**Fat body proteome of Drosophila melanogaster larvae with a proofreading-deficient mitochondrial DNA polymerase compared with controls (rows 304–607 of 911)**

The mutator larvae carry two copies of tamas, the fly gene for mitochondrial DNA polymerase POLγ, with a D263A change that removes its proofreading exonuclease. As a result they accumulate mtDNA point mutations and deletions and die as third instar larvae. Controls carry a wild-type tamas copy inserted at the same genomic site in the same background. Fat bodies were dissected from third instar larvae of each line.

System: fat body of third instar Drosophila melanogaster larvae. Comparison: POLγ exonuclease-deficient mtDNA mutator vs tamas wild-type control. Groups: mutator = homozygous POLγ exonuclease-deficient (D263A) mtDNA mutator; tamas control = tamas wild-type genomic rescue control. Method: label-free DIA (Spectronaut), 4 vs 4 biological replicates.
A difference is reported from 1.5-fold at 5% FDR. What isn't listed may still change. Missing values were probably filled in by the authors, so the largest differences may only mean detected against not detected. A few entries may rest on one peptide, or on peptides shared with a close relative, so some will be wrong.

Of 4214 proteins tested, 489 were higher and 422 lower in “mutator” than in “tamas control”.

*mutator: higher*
gene	description	fold	same direction in
Dmel\CG7408	Uncharacterized protein, isoform B	3.3×	4/4
subdued	Anoctamin	3.3×	4/4
Dmel\CG5087	HECT-type E3 ubiquitin transferase	3.3×	4/4
Dmel\CG5084	Uncharacterized protein, isoform A	3.3×	4/4
Eaat1	Amino acid transporter	3.3×	4/4
Dmel\CG8768	GH17516p	3.3×	4/4
Btnd	Biotinidase	3.3×	4/4
Fibp	Fibp, isoform J	3.3×	4/4
Sip1	GH04176p	3.2×	4/4
Swim	RE01730p	3.2×	4/4
CT35055	Uncharacterized protein, isoform B	3.2×	4/4
Agpat2	1-acyl-sn-glycerol-3-phosphate acyltransferase	3.2×	4/4
Dmel\CG8034	Uncharacterized protein, isoform A	3.2×	4/4
Dmel\CG17544	Acyl-coenzyme A oxidase	3.1×	4/4
Mipp1	Multiple inositol polyphosphate phosphatase 1	3.1×	4/4
Obp56e	Odorant-binding protein 56e, isoform B	3.1×	4/4
Arpc3B	Actin-related protein 2/3 complex subunit 3	3.1×	4/4
Dmel\CG10814	LP01339p	3×	4/4
CG17338	LD28489p	3×	4/4
Odc1	Ornithine decarboxylase 1	3×	4/4
P5CS	Delta-1-pyrroline-5-carboxylate synthase	3×	4/4
CG4928	UNC93-like protein	3×	4/4
Gabat	(S)-3-amino-2-methylpropionate transaminase	3×	4/4
pinta	Retinol-binding protein pinta	3×	4/4
Dmel\CG2076	RH72958p	3×	4/4
Dmel\CG7632	SD17025p	3×	4/4
Mterf4	RE18748p	3×	4/4
Dmel\CG3520	FI21439p1	3×	4/4
bmm	Brummer, isoform B	2.9×	4/4
Ugt36D1	UDP-glucuronosyltransferase	2.9×	4/4
Dmel\CG8435	Splicing factor YJU2	2.9×	4/4
Acaa	HL08109p	2.9×	4/4
Dmel\CG7702	LP06937p	2.9×	4/4
Prp5	RNA helicase	2.9×	4/4
Bhmt	Betaine-homocysteine S-methyltransferase	2.9×	4/4
hppy	Non-specific serine/threonine protein kinase	2.9×	4/4
LP06294.5prime	LP17136p	2.9×	4/4
Bulli	Regulator of MON1-CCZ1 complex	2.9×	4/4
CG2200	Probable alpha-aspartyl dipeptidase	2.9×	4/4
mtd	Mustard, isoform V	2.9×	4/4
Desat1	Desaturase 1, isoform A	2.9×	4/4
Dmel\CG10413	Solute carrier family 12 member 9	2.8×	4/4
Dmel\CG6733	N-acyl-aliphatic-L-amino acid amidohydrolase	2.8×	4/4
Lamp1	Lysosome-associated membrane glycoprotein 5	2.8×	4/4
Dmel\CG30091	Peptidase S1 domain-containing protein	2.8×	4/4
pdgy	Luciferin 4-monooxygenase	2.8×	4/4
SecCl	pH-sensitive chloride channel 2	2.7×	4/4
Idgf1	Chitinase-like protein Idgf1	2.7×	4/4
Dmel\CG8468	SD10469p	2.7×	4/4
Ggt-1	Gamma-glutamyl transpeptidase, isoform A	2.7×	4/4
CG7601	Dehydrogenase/reductase SDR family protein 7-like	2.7×	4/4
hrg	Polynucleotide adenylyltransferase	2.7×	4/4
Cyp6a14	Probable cytochrome P450 6a14	2.7×	4/4
Dmel\CG15879	AB hydrolase-1 domain-containing protein	2.7×	4/4
uex	Unextended protein	2.7×	4/4
ClpP	ATP-dependent Clp protease proteolytic subunit	2.7×	4/4
NaPi-T	Na[+]-dependent inorganic phosphate cotransporter, isoform A	2.6×	4/4
Cyp4p3	Probable cytochrome P450 4p3	2.6×	4/4
Nmnat	Nicotinamide-nucleotide adenylyltransferase	2.6×	4/4
moody	Moody, isoform C	2.6×	4/4
anon-WO02059370.13	Carboxypeptidase	2.6×	4/4
Gdap2	Protein GDAP2 homolog	2.6×	4/4
ImpL2	Neural/ectodermal development factor IMP-L2	2.6×	4/4
Dmel\CG7011	Endoplasmic reticulum-Golgi intermediate compartment protein 3	2.6×	4/4
Dmel\CG15653	FI16623p1	2.6×	4/4
Dmel\CG1265	Solute carrier family 66 member 3	2.6×	4/4
FOHSDR	GH01837p	2.6×	4/4
Myo31DF	Unconventional myosin ID	2.6×	4/4
Fas3	Fasciclin 3, isoform C	2.5×	4/4
Dmel\CG4041	LD42868p	2.5×	4/4
Cdlc2	Dynein light chain 2, cytoplasmic	2.5×	4/4
Abcd3	Peroxisomal membrane protein 70 kDa, isoform C	2.5×	4/4
beta-Man	Beta-Mannosidase, isoform H	2.5×	4/4
Dmel\CG1578	ATP-binding domain-containing protein 4	2.5×	4/4
PCID2	PCI domain-containing protein 2 homolog	2.5×	4/4
PPO1	tyrosinase	2.5×	4/4
Dmel\CG10514	LP23833p	2.5×	4/4
Nup58	Nuclear pore complex protein Nup58	2.5×	4/4
Dmel\CG30373	GEO08456p1	2.5×	4/4
EP(3)3622	LD45603p	2.5×	4/4
cher	Filamin-A	2.5×	4/4
mIF2	FI21480p1	2.5×	4/4
CG4456	Rhodanese domain-containing protein CG4456	2.5×	4/4
Slimp	Serine--tRNA synthetase-like protein Slimp	2.5×	4/4
Cys	Cystatin-like protein	2.4×	4/4
Ppt1	Palmitoyl-protein thioesterase 1	2.4×	4/4
Ptpmeg	Tyrosine-protein phosphatase	2.4×	4/4
Cht11	Chitinase 11	2.4×	4/4
Dmel\CG1774	GH08048p	2.4×	4/4
Dmel\CG8323	RE38146p	2.4×	4/4
Dg	Alpha-dystroglycan	2.4×	4/4
Alr	Sulfhydryl oxidase	2.4×	4/4
Men-b	Malic enzyme	2.4×	4/4
NdufAF1	Complex I intermediate-associated protein 30, mitochondrial	2.4×	4/4
Prx2540-2	Peroxiredoxin 2540-2	2.4×	4/4
LD30049	LD30049p	2.4×	4/4
CG8306	Putative fatty acyl-CoA reductase CG8306	2.4×	4/4
SdhA	Succinate dehydrogenase [ubiquinone] flavoprotein subunit, mitochondrial	2.4×	4/4
mthl3	Probable G-protein coupled receptor Mth-like 3	2.4×	4/4
pn	EG:152A3.5 protein (Fbgn0003116	2.4×	4/4
AOX3	Aldehyde oxidase 3, isoform A	2.4×	4/4
Dmel\CG11961	FXNA-like protease	2.4×	4/4
mesh	Protein mesh	2.4×	4/4
Dmel\CG10098	LD30995p	2.3×	4/4
Dmel\CG17032	RE41485p	2.3×	4/4
Pur-alpha	LD15002p	2.3×	4/4
CG7346	FI02074p	2.3×	4/4
Npc2a	NPC intracellular cholesterol transporter 2 homolog a	2.3×	4/4
SLIRP2	GEO11133p1	2.3×	4/4
Dmel\CG11892	GH09761p	2.3×	4/4
crq	Protein croquemort	2.3×	4/4
Dmel\CG16953	GH12359p	2.3×	4/4
BEST:HL05962	RE35124p	2.3×	4/4
CG30022;CG30023	Persulfide dioxygenase ETHE1, mitochondrial	2.3×	4/4
Dmel\CG34284	HDC14388	2.3×	4/4
AOX1	Aldehyde oxidase 1	2.3×	4/4
Obp56d	General odorant-binding protein 56d	2.3×	4/4
Dmel\CG15386	Ubiquinol-cytochrome-c reductase complex assembly factor 3	2.3×	4/4
cue	Protein cueball	2.3×	4/4
l(2)37Bb	FAD-dependent oxidoreductase domain-containing protein 1 homolog	2.3×	4/4
Marc	FI02892p	2.3×	4/4
CG33331	Phosphatidate cytidylyltransferase, mitochondrial	2.3×	4/4
Mecr	Enoyl-[acyl-carrier-protein] reductase, mitochondrial	2.3×	4/4
Prx2	Peroxiredoxin 2	2.3×	4/4
l(2)k09913	Lethal (2) k09913, isoform F	2.3×	4/4
Cyp6a22	Cytochrome P450 6a22	2.3×	4/4
Gfat2	Glutamine--fructose-6-phosphate transaminase (isomerizing)	2.3×	4/4
Dmel\CG4908	BCS1-like protein	2.2×	4/4
AlaRS-m	Alanine--tRNA ligase, mitochondrial	2.2×	4/4
Timmdc1	Complex I assembly factor TIMMDC1, mitochondrial	2.2×	4/4
CG13601	Putative OPA3-like protein CG13603	2.2×	4/4
mbo	Nuclear pore complex protein Nup88	2.2×	4/4
whd	Carnitine O-palmitoyltransferase	2.2×	4/4
Fntb	Protein farnesyltransferase subunit beta	2.2×	4/4
sra	Protein sarah	2.2×	4/4
Dmel\CG10560	GH11066p	2.2×	4/4
Dmel\CG7523	Transmembrane protein 192	2.2×	4/4
dnd	ADP-ribosylation factor-like protein 3	2.2×	4/4
BcDNA:RE30174	CG16985 protein	2.2×	4/4
Hexo2	Beta-N-acetylhexosaminidase	2.2×	4/4
Elp2	Elongator complex protein 2	2.2×	4/4
Dmel\CG9953	Serine protease K12H4.7	2.2×	4/4
Cyp12e1	Probable cytochrome P450 12e1, mitochondrial	2.2×	4/4
t	Beta-alanyl-dopamine/carcinine hydrolase	2.1×	4/4
Dmel\CG33056	Terminal ADP-ribose protein glycohydrolase 2, isoform C	2.1×	4/4
Syx1A	Syntaxin-1A	2.1×	4/4
SdhC	Succinate dehydrogenase cytochrome b560 subunit, mitochondrial	2.1×	4/4
kraken	Probable serine hydrolase	2.1×	4/4
Gs1	Glutamine synthetase 1, mitochondrial	2.1×	4/4
Rbcn-3A	Rabconnectin-3A	2.1×	4/4
LRR	Leucine-rich repeat, isoform F	2.1×	4/4
Pdxk	Pyridoxal kinase	2.1×	4/4

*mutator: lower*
gene	description	fold	same direction in
Dmel\CG13457	Uncharacterized protein, isoform B	2.2×	4/4
Had2	Beta hydroxy acid dehydrogenase 2	2.2×	4/4
RpL36	Large ribosomal subunit protein eL36	2.2×	4/4
NdufA3	NADH dehydrogenase [ubiquinone] 1 alpha subcomplex subunit 3	2.2×	4/4
Pgi	Glucose-6-phosphate isomerase	2.2×	4/4
ND-39	NADH dehydrogenase (Ubiquinone) 39 kDa subunit, isoform A	2.2×	4/4
mt:CoII	Cytochrome c oxidase subunit 2	2.2×	4/4
l(1)G0289	LD40707p	2.2×	4/4
Got1	Aspartate transaminase	2.2×	4/4
Pgd	6-phosphogluconate dehydrogenase, decarboxylating	2.1×	4/4
eIF5B	Eukaryotic translation initiation factor 5B	2.1×	4/4
sro	Short-chain dehydrogenase/reductase	2.1×	4/4
Snx6	Sorting nexin 6, isoform B	2.1×	4/4
Dmel\CG1105	LD44267p	2.1×	4/4
Dmel\CG7320	MIP25823p1	2.1×	4/4
ND-42	NADH dehydrogenase [ubiquinone] 1 alpha subcomplex subunit 10, mitochondrial	2.1×	4/4
Dmel\CG2852	Peptidyl-prolyl cis-trans isomerase	2.1×	4/4
Dmel\CG32640	J domain-containing protein	2.1×	4/4
Cyp4s3	Probable cytochrome P450 4s3	2.1×	4/4
Mct1	EG:103B4.3 protein	2.1×	4/4
KFase	Kynurenine formamidase	2.1×	4/4
Dmel\CG9752	Queuosine salvage protein	2.1×	4/4
Acer	Angiotensin-converting enzyme-related protein	2.1×	4/4
oys	Lysophospholipid acyltransferase 6	2.1×	4/4
Pgm1	Phosphoglucomutase 1	2.1×	4/4
Dmel\CG7453	Uncharacterized protein	2.1×	4/4
Aprt	Adenine phosphoribosyltransferase	2.1×	4/4
caps	Capricious, isoform E	2.1×	4/4
ATPCL	ATP-citrate synthase	2.1×	4/4
eRF1	Eukaryotic peptide chain release factor subunit 1	2.1×	4/4
Dmel\CG1648	GH20817p	2.1×	4/4
ND-B17	Complex I-B17	2.1×	4/4
ND-24	NADH dehydrogenase (Ubiquinone) 24 kDa subunit, isoform A	2×	4/4
Dmel\CG9360	RH17287p	2×	4/4
Tkt	transketolase	2×	4/4
anon-EST:Posey214	Complex I-9kD	2×	4/4
Npc2g	Niemann-Pick type C-2g, isoform A	2×	4/4
Nt5a	5'-nucleotidase domain-containing protein 1	2×	4/4
ND-19	NADH dehydrogenase [ubiquinone] 1 alpha subcomplex subunit 8	2×	4/4
Pdi	Protein disulfide-isomerase	2×	4/4
GC1	Glutamate carrier 1, isoform A	2×	4/4
ND-18	NADH dehydrogenase [ubiquinone] iron-sulfur protein 4, mitochondrial	2×	4/4
Dmel\CG10184	LD34157p	2×	4/4
Nepl6	LP16634p	2×	4/4
Hrs	Hepatocyte growth factor-regulated tyrosine kinase substrate	2×	4/4
Dmel\CG7133	DnaJ homolog subfamily B member 9	2×	4/4
Non2	LD45195p	2×	4/4
BoYb	Putative ATP-dependent RNA helicase BoYb	2×	4/4
Gp93	Heat shock protein 83	2×	4/4
CG13364	Translation machinery-associated protein 7 homolog	2×	4/4
Cyp6d2	Probable cytochrome P450 6d2	2×	4/4
RpS28b	Small ribosomal subunit protein eS28	2×	4/4
Apt1	palmitoyl-protein hydrolase	2×	4/4
Dmel\CG6607	Coiled-coil domain-containing protein 128	2×	4/4
Pfdn1	GEO07746p1	2×	4/4
Adk3	Adenosine kinase	2×	4/4
Pglym78	Phosphoglycerate mutase	2×	4/4
Ddrgk1	DDRGK domain-containing protein 1	1.9×	4/4
Aralar	Electrogenic aspartate/glutamate antiporter Aralar, mitochondrial	1.9×	4/4
ND-PDSW	NADH dehydrogenase [ubiquinone] 1 beta subcomplex subunit 10	1.9×	4/4
Pgk	Phosphoglycerate kinase	1.9×	4/4
CK01296	Signal sequence receptor subunit gamma	1.9×	4/4
ND-75	NADH-ubiquinone oxidoreductase 75 kDa subunit, mitochondrial	1.9×	4/4
Vago	Protein Vago	1.9×	4/4
drk	Growth factor receptor-bound protein 2	1.9×	4/4
Acbp2	Acyl-CoA-binding protein homolog	1.9×	4/4
RpS21	Small ribosomal subunit protein eS21	1.9×	4/4
Thor	Eukaryotic translation initiation factor 4E-binding protein	1.9×	4/4
FBpp0074674	FI21813p1	1.9×	4/4
Mgstl	Glutathione transferase	1.9×	4/4
eEF1alpha1	Elongation factor 1-alpha 1	1.9×	4/4
pr	6-pyruvoyl tetrahydrobiopterin synthase	1.9×	4/4
ND-23	NADH dehydrogenase (ubiquinone) 23 kDa subunit	1.9×	4/4
Daao2	D-amino acid oxidase 2, isoform A	1.9×	4/4
exu	Maternal protein exuperantia	1.9×	4/4
Lsp1beta	Larval serum protein 1 beta chain	1.9×	4/4
ND-49	Complex I-49kD	1.9×	4/4
heix	UbiA prenyltransferase domain-containing protein 1 homolog	1.9×	4/4
eEF1delta	Probable elongation factor 1-delta	1.9×	4/4
Pyk	Pyruvate kinase	1.9×	4/4
COX5B	Cytochrome c oxidase subunit 5B, isoform A	1.9×	4/4
Atg1	Non-specific serine/threonine protein kinase	1.9×	4/4
Dmel\CG11594	FGGY carbohydrate kinase domain-containing protein	1.9×	4/4
Dmel\CG5958	MIP26555p1	1.9×	4/4
ND-20	Probable NADH dehydrogenase [ubiquinone] iron-sulfur protein 7, mitochondrial	1.9×	4/4
ND-30	NADH dehydrogenase [ubiquinone] iron-sulfur protein 3, mitochondrial	1.8×	4/4
Dmel\CG3008	Serine/threonine-protein kinase RIO3	1.8×	4/4
COX4	Cytochrome c oxidase subunit 4	1.8×	4/4
ND-ASHI	NADH dehydrogenase [ubiquinone] 1 beta subcomplex subunit 8, mitochondrial	1.8×	4/4
Cbs	Cystathionine beta-synthase	1.8×	4/4
Cat	Catalase	1.8×	4/4
Ubc7	Ubiquitin-conjugating enzyme E2 G2	1.8×	4/4
CG8635	Zinc finger CCCH domain-containing protein 15 homolog	1.8×	4/4
ND-15	Complex I-15 kDa	1.8×	4/4
Ldsdh1	Short-chain dehydrogenase/reductase 3	1.8×	4/4
Sod3	Extracellular superoxide dismutase [Cu-Zn]	1.8×	4/4
Ufl1	E3 UFM1-protein ligase 1 homolog	1.8×	4/4
Tapdelta	Signal sequence receptor subunit delta	1.8×	4/4
TyrRS	Tyrosine--tRNA ligase	1.8×	4/4
yps	LD37574p	1.8×	4/4
mcw	SD01558p	1.8×	4/4
CG30291	CDK5RAP3 protein homolog	1.8×	4/4
Ufm1	Ubiquitin-fold modifier 1	1.8×	4/4
Art3	Arginine methyltransferase 3, isoform A	1.8×	4/4
AsnRS	Asparagine--tRNA ligase	1.8×	4/4
Arts	Artemis, isoform B	1.8×	4/4
Bsg	Basigin, isoform J	1.8×	4/4
Sec61alpha	DSec61alpha	1.8×	4/4
AMPdeam	AMP deaminase	1.8×	4/4
128up	Guanylate binding protein 128up	1.8×	4/4
shop	Sulfite oxidase, mitochondrial	1.8×	4/4
Dpm3	Dolichol-phosphate mannosyltransferase subunit 3	1.8×	4/4
Dmel\CG15343	Pyridoxal 5'-phosphate synthase	1.8×	4/4
BcDNA:RH17411	GEO09647p1	1.8×	4/4
Srp68	Signal recognition particle subunit SRP68	1.8×	4/4
CG4410	Uncharacterized protein	1.8×	4/4
BcDNA:RE36920	Heat shock factor-binding protein 1	1.8×	4/4
SpdS	Spermidine synthase, isoform A	1.8×	4/4
Sdc	Syndecan	1.8×	4/4
Pgm2a	Phosphoglucomutase 2a	1.8×	4/4
Adgf-D	Adenosine deaminase	1.8×	4/4
lin	Protein lines	1.8×	4/4
Bacc	Bacchus	1.7×	4/4
TRAM	Translocating chain-associated membrane protein	1.7×	4/4
eIF4G2	Eukaryotic translation initiation factor 4G2, isoform A	1.7×	4/4
ND-B15	Complex I-B15	1.7×	4/4
Dp1	Dodeca-satellite-binding protein 1, isoform A	1.7×	4/4
for	cGMP-dependent protein kinase, isozyme 2 forms cD4/T1/T3A/T3B	1.7×	4/4
Gnpda	Glucosamine-6-phosphate deaminase	1.7×	4/4
Pcd	Pterin-4-alpha-carbinolamine dehydratase	1.7×	4/4
Srp54k	Signal recognition particle 54 kDa protein	1.7×	4/4
Dmel\CG18135	Glycerophosphocholine phosphodiesterase	1.7×	4/4
boca	LDLR chaperone boca	1.7×	4/4
Dmel\CG7255	Uncharacterized protein, isoform F	1.7×	4/4
Dmel\CG4995	Uncharacterized protein, isoform C	1.7×	4/4
Dmel\CG7966	Methanethiol oxidase	1.7×	4/4
HIP/HIP-R	Hsc70-interacting protein 1	1.7×	4/4
KLHL18	Kelch-like protein diablo	1.7×	4/4
Dmel\CG11444	GM14292p	1.7×	4/4
Arf6	ADP-ribosylation factor 6	1.7×	4/4
Sap-r	Saposin-related, isoform B	1.7×	4/4
Syp	Syncrip, isoform N	1.7×	4/4
Spase22-23	Signal peptidase complex subunit 3	1.7×	4/4
ND-SGDH	Complex I-SGDH	1.7×	4/4
Lsp1alpha	Larval serum protein 1 alpha chain	1.7×	4/4
Ttc1	Tetratricopeptide repeat protein 1	1.7×	4/4
Snx1	FI18122p1	1.7×	4/4
Nop60B	H/ACA ribonucleoprotein complex subunit 4	1.7×	4/4
RpS11	Small ribosomal subunit protein uS17	1.7×	4/4
Ubr1	E3 ubiquitin-protein ligase UBR1	1.7×	4/4
R5_3R:17143989..17145881	Argus, isoform C	1.7×	4/4
Tom6	GEO13367p1	1.7×	4/4